## Rhodotorula toruloides RHTO_07168, Heat shock factor (HSF)-type transcription factor

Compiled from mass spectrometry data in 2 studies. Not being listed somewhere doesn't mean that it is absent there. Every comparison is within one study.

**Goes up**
* xylose vs glucose as sole carbon source — Rhodotorula toruloides CBS 14 cells grown in batch bioreactor cultures under nitrogen limitation — quantified only in xylose (n=3)
* 120 h stationary phase vs 48 h exponential phase — Rhodotorula toruloides cells grown on xylose in batch bioreactors — 1.7-fold (n=3)
* 168 h late stationary phase vs 48 h exponential phase — Rhodotorula toruloides cells grown on xylose in batch bioreactors — 2-fold (n=3)